EML4 (EMAP like 4) in Macaca fascicularis

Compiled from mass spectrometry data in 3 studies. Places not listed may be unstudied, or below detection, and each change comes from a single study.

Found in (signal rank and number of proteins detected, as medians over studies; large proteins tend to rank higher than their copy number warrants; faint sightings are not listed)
sperm | rank 990 of 1500 (1 study)
liver | rank 1800 of 4300 (1 study)
spinal cord | rank 2800 of 5200 (1 study)
cerebral cortex | rank 3300 of 5300 (1 study)